Title: PF3D7_0206200 (Pantothenate transporter) in Plasmodium falciparum

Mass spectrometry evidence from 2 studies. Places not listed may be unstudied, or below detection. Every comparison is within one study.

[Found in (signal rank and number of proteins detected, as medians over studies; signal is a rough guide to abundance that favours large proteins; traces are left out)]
cultured cells	no. 2300 of 4100 (1 study)
gametocytes	no. 3100 of 4700 (1 study)

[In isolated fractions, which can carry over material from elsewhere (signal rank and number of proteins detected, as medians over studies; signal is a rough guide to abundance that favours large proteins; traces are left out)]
gametocytes, 45-60% sucrose fraction	no. 410 of 1700 (1 study)
gametocytes, 25-35% sucrose fraction	no. 430 of 1600 (1 study)
gametocytes, 35-45% sucrose fraction	no. 480 of 1700 (1 study)

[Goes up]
DPL deletion vs wild type, day 6 — Plasmodium falciparum IGP2 gametocytes in cultured human red blood cells — 1.8× (n=4)

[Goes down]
GID2 knockout vs wild type — Plasmodium falciparum parasites in cultured human red blood cells, whole cell lysate — 1.7× (n=5)